Title: Candida albicans 37S ribosomal protein S24, mitochondrial (orf19.10540)

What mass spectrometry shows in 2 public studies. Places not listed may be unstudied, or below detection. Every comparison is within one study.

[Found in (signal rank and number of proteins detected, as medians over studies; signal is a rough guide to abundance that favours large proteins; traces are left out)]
  cultured cells; rank 620 of 3300 (1 study)
  bone marrow-derived macrophages (Mus musculus with Candida albicans); rank 3400 of 9300 (1 study)

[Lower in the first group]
  Candida albicans SC5314 cells | Lee medium vs YNB minimal medium | 2.1x (n=4)